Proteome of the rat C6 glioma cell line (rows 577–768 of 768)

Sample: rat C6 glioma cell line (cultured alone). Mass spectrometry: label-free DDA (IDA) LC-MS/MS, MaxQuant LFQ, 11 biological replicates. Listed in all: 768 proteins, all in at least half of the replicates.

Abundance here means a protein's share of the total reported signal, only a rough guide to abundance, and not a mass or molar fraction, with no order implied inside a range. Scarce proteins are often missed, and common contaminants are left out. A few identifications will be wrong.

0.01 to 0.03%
gene_name	accession	protein_name
Actr1b	B2RYJ7	ARP1 actin-related protein 1 homolog B (Yeast)
Acyp1	D4A6X4	Acylphosphatase
Ak2	P29410	Adenylate kinase 2, mitochondrial
Anxa11	Q5XI77	Annexin
Ap2a2	P18484	AP-2 complex subunit alpha-2
Arpc5	Q4KLF8	Actin-related protein 2/3 complex subunit 5
Asns	P49088	Asparagine synthetase [glutamine-hydrolyzing]
Asrgl1	Q8VI04	Isoaspartyl peptidase/L-asparaginase
Atp5f1c	P35435	ATP synthase F(1) complex subunit gamma, mitochondrial
Atp5mg	Q6PDU7	ATP synthase F(0) complex subunit g, mitochondrial
Atp6v1a	D4A133	ATPase H+-transporting V1 subunit A
Cbx3	Q5RJK5	Chromobox 3
Cnpy2	A0JN30	Canopy 2 homolog (Zebrafish)
Cox6a1	P10818	Cytochrome c oxidase subunit 6A1, mitochondrial
Cox6c2	P11951	Cytochrome c oxidase subunit 6C-2
Cox7a2	P35171	Cytochrome c oxidase subunit 7A2, mitochondrial
Cpm	D4A9Q5	Carboxypeptidase M
Cstb	P01041	Cystatin-B
Ctnnd1	D3ZZZ9	Catenin (Cadherin associated protein), delta 1 (Predicted), isoform CRA_a
Cyb5r1	Q5EB81	NADH-cytochrome b5 reductase 1
Cyfip1	D4A8H8	Cytoplasmic FMR1-interacting protein
Dctn2	Q6AYH5	Dynactin subunit 2
Ddb1	Q9ESW0	DNA damage-binding protein 1
Ddx17	E9PT29	DEAD-box helicase 17
Dhx15	D3ZD97	DEAH (Asp-Glu-Ala-His) box polypeptide 15 (Predicted), isoform CRA_b
Dnpep	Q4V8H5	Aspartyl aminopeptidase
Dpysl3	Q62952	Dihydropyrimidinase-related protein 3
Dynlrb1	P62628	Dynein light chain roadblock-type 1
Efhd2	Q4FZY0	EF-hand domain-containing protein D2
Ehd4	Q8R3Z7	EH-domain-containing 4
Eif2s1	P68101	Eukaryotic translation initiation factor 2 subunit 1
Eif3a	Q1JU68	Eukaryotic translation initiation factor 3 subunit A
Eif3c	B5DFC8	Eukaryotic translation initiation factor 3 subunit C
Eif3e	Q641X8	Eukaryotic translation initiation factor 3 subunit E
Eif4g1	D4AD15	Eukaryotic translation initiation factor 4 gamma, 1
Eif5	Q07205	Eukaryotic translation initiation factor 5
Elavl1	B5DF91	ELAV-like protein 1
Epdr1	Q5XII0	Mammalian ependymin-related protein 1
Erp29	P52555	Endoplasmic reticulum resident protein 29
F1LUD3	F1LUD3	Uncharacterized protein
Fabp5	P55053	Fatty acid-binding protein 5
Fermt2	Q5XI19	Fermitin family homolog 2 (Drosophila)
Fh	P14408	Fumarate hydratase, mitochondrial
Fus	Q5PQK2	FUS RNA-binding protein
Gaa	M0R544	Glucosidase, alpha, acid, isoform CRA_a
Galk1	Q5RKH2	Galactokinase 1
Gchfr	P70552	GTP cyclohydrolase 1 feedback regulatory protein
Gcn1	F1LRI5	GCN1 activator of EIF2AK4
Gda	Q9WTT6	Guanine deaminase
Glo1	Q6P7Q4	Lactoylglutathione lyase
Glod4	Q5I0D1	Glyoxalase domain-containing protein 4
Gmfb	Q63228	Glia maturation factor beta
Gnb2	P54313	Guanine nucleotide-binding protein G(I)/G(S)/G(T) subunit beta-2
Grpel1	P97576	GrpE protein homolog 1, mitochondrial
Gsto1	Q9Z339	Glutathione S-transferase omega-1
H1-0	P43278	Histone H1.0
Hdgf	Q8VHK7	Hepatoma-derived growth factor
Hexa	Q641X3	Beta-hexosaminidase subunit alpha
Hmgb2	P52925	High mobility group protein B2
Hnrnpr	Q566E4	Heterogeneous nuclear ribonucleoprotein R
Hsd17b4	P97852	Peroxisomal multifunctional enzyme type 2
Igf2r	G3V824	Insulin-like growth factor 2 receptor
Impa1	P97697	Inositol monophosphatase 1
Itga3	D3ZCG9	Integrin alpha 3 variant A
Kars1	Q5XIM7	Lysine--tRNA ligase
Klc1	P37285	Kinesin light chain 1
Lars	Q5PPJ6	Leucyl-tRNA synthetase
Lasp1	Q99MZ8	LIM and SH3 domain protein 1
Lman1	A0A0G2JXC1	Protein ERGIC-53
Lmnb2	D3ZLC1	Lamin B2
LOC100912618	D3ZFY8	Ubiquitin-conjugating enzyme E2 V1
Map1b	P15205	Microtubule-associated protein 1B
Mars	D3Z941	Methionyl-tRNA synthetase
Mfge8	P70490	Lactadherin
Mybbp1a	O35821	Myb-binding protein 1A
Myg1	Q641W2	MYG1 exonuclease
Myh10	Q9JLT0	Myosin-10
Myo1c	Q63355	Unconventional myosin-Ic
Nap1l4	Q5U2Z3	Nucleosome assembly protein 1-like 4
Naxe	B0BNM1	NAD(P)H-hydrate epimerase
Ndufa10	Q561S0	NADH dehydrogenase [ubiquinone] 1 alpha subcomplex subunit 10, mitochondrial
Ndufa9	Q5BK63	NADH dehydrogenase [ubiquinone] 1 alpha subcomplex subunit 9, mitochondrial
Ndufv2	P19234	NADH dehydrogenase [ubiquinone] flavoprotein 2, mitochondrial
Nono	Q5FVM4	Non-POU domain-containing octamer-binding protein
Npepps	F1M9V7	Aminopeptidase
Nt5e	P21588	5'-nucleotidase
Nutf2	P61972	Nuclear transport factor 2
Ogdh	Q5XI78	2-oxoglutarate dehydrogenase complex component E1
Ostf1	Q6P686	Osteoclast-stimulating factor 1
Otub1	B2RYG6	Ubiquitin thioesterase OTUB1
Papss1	A0A0G2K0L0	3-phosphoadenosine 5-phosphosulfate synthase 1
Pck2	F1LQJ7	Phosphoenolpyruvate carboxykinase 2 (mitochondrial)
Pcna	P04961	Proliferating cell nuclear antigen
Pdcd5	D4ADF5	Programmed cell death 5
Pdcd6	G3V7W1	Programmed cell death protein 6
Pfkm	P47858	ATP-dependent 6-phosphofructokinase, muscle type
Picalm	O55012	Phosphatidylinositol-binding clathrin assembly protein
Pitpna	P16446	Phosphatidylinositol transfer protein alpha isoform
Pitrm1	A0A0G2K6D5	Pitrilysin metallopeptidase 1
Ppa1	F7EPH4	Pyrophosphatase (inorganic) 1
Ppp1ca	P62138	Serine/threonine-protein phosphatase PP1-alpha catalytic subunit
Prkar2b	P12369	cAMP-dependent protein kinase type II-beta regulatory subunit
Psma3	P18422	Proteasome subunit alpha type-3
Psmb2	P40307	Proteasome subunit beta type-2
Psmb4	P34067	Proteasome subunit beta type-4
Psmc5	P62198	26S proteasome regulatory subunit 8
Psmd5	G3V8G2	Proteasome (Prosome, macropain) 26S subunit, non-ATPase, 5 (Predicted), isoform CRA_a
Psmd6	Q6PCT9	Proteasome (Prosome, macropain) 26S subunit, non-ATPase, 6
Pspc1	Q4KLH4	Paraspeckle component 1
Pura	P86252	Transcriptional activator protein Pur-alpha
Qars1	Q66H61	Glutamine--tRNA ligase
Rab6a	Q9WVB1	Ras-related protein Rab-6A
Rad23b	Q4KMA2	UV excision repair protein RAD23 homolog B
Rbm39	Q5BJP4	RNA-binding motif protein 39
Rpl18a	P62718	Large ribosomal subunit protein eL20
Rpl19	P84100	Large ribosomal subunit protein eL19
Rpl23a	P62752	Large ribosomal subunit protein uL23
Rpl26	P12749	Large ribosomal subunit protein uL24
Rpl8	P62919	Large ribosomal subunit protein uL2
Rps11	P62282	Small ribosomal subunit protein uS17
Rps23	P62268	Small ribosomal subunit protein uS12
Rps24	P62850	Small ribosomal subunit protein eS24
Rps26	P62856	Small ribosomal subunit protein eS26
Rps27	Q71TY3	Small ribosomal subunit protein eS27
Rrbp1	F1M853	Ribosome-binding protein 1
RT1-A1	Q6MGB8	RT1 class Ia, locus A1
Sacm1l	Q9ES21	Phosphatidylinositol-3-phosphatase SAC1
Samm50	Q6AXV4	Sorting and assembly machinery component 50 homolog
Sars1	Q6P799	Serine--tRNA ligase, cytoplasmic
Scp2	P11915	Sterol carrier protein 2
Sdhc	Q641Z9	Succinate dehydrogenase complex subunit C
Septin9	Q9QZR6	Septin-9
Sf3a1	D3ZQM0	Splicing factor 3a, subunit 1
Sf3a3	Q4KLI7	Splicing factor 3a, subunit 3
Sf3b1	G3V7T6	Splicing factor 3b, subunit 1
Sfxn1	Q63965	Sideroflexin-1
Sh3glb1	Q6AYE2	Endophilin-B1
Slc25a10	O89035	Mitochondrial dicarboxylate carrier
Slc2a1	P11167	Solute carrier family 2, facilitated glucose transporter member 1
Snrpa1	D3ZZR5	Small nuclear ribonucleoprotein polypeptide A
Snrpb/Snrpn	P17136	Small nuclear ribonucleoprotein-associated protein B
Snu13	P55770	NHP2-like protein 1
Sod1	P07632	Superoxide dismutase [Cu-Zn]
Sqor	B0BMT9	Sqrdl protein
Srsf2	Q6PDU1	Serine/arginine-rich splicing factor 2
Srsf5	Q09167	Serine/arginine-rich splicing factor 5
Ssr1	Q7TPJ0	Translocon-associated protein subunit alpha
Suclg1	P13086	Succinate--CoA ligase [ADP/GDP-forming] subunit alpha, mitochondrial
Tars1	Q5XHY5	Threonine--tRNA ligase 1, cytoplasmic
Tgm2	Q9WVJ6	Protein-glutamine gamma-glutamyltransferase 2
Timm50	D3ZJX5	Mitochondrial import inner membrane translocase subunit TIM50
Tln2	D3ZA84	Talin 2
Tmod3	Q6AXW2	RCG25684, isoform CRA_a
Tsn	Q71SY3	Translin
Tspo	P16257	Translocator protein
Txnl1	Q920J4	Thioredoxin-like protein 1
Ube2d2/Ube2d3	P62839	Ubiquitin-conjugating enzyme E2 D2
Ugp2	A0A0G2K542	UTP--glucose-1-phosphate uridylyltransferase
Uqcrfs1	P20788	Cytochrome b-c1 complex subunit Rieske, mitochondrial
Vamp3	P63025	Vesicle-associated membrane protein 3
Vbp1	M0R919	Prefoldin subunit 3
Vwa5a	Q75WE7	von Willebrand factor A domain-containing protein 5A

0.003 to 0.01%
gene_name	protein_id	protein
Acot2/Acot1	O55171	Acyl-coenzyme A thioesterase 2, mitochondrial
Acp1	P41498	Low molecular weight phosphotyrosine protein phosphatase
Aldh18a1	D3ZIE9	Delta-1-pyrroline-5-carboxylate synthase
Arf4	P61751	ADP-ribosylation factor 4
Blvrb	B5DF65	Biliverdin reductase B
Cox5b	P12075	Cytochrome c oxidase subunit 5B, mitochondrial
Ctsa	Q6AYS3	Carboxypeptidase
Cttn	Q66HL2	Src substrate cortactin
Cyb5a	P00173	Cytochrome b5
Dad1	P61805	Dolichyl-diphosphooligosaccharide--protein glycosyltransferase subunit DAD1
Echdc1	Q6AYG5	Ethylmalonyl-CoA decarboxylase
Eif2s2	Q6P685	Eukaryotic translation initiation factor 2 subunit beta
Elob	P62870	Elongin-B
Ftl1/Ripor2	P02793	Ferritin light chain 1
G3bp1	D3ZYS7	G3BP stress granule assembly factor 1
Gnas	P63095	Guanine nucleotide-binding protein G(s) subunit alpha isoforms short
Hmga1	Q8K585	High mobility group protein HMG-I/HMG-Y
Ilf2	Q7TP98	Interleukin enhancer-binding factor 2
Ipo7	D4AE96	Importin 7
Nsfl1c	O35987	NSFL1 cofactor p47
Pdk1	Q63065	[Pyruvate dehydrogenase (acetyl-transferring)] kinase isozyme 1, mitochondrial
Pfdn5	B5DFN4	Prefoldin 5 (Predicted), isoform CRA_a
Ppp1r7	Q5HZV9	Protein phosphatase 1 regulatory subunit 7
Rpl34	P11250	Large ribosomal subunit protein eL34
Sec11a	P42667	Signal peptidase complex catalytic subunit SEC11A
Snrpd2	B5DES0	Small nuclear ribonucleoprotein Sm D2
Snx1	Q99N27	Sorting nexin-1
Sub1	Q63396	Activated RNA polymerase II transcriptional coactivator p15
Tmed7	D3ZTX0	Transmembrane emp24 domain-containing protein 7
Xpot	D3ZZ62	Exportin for tRNA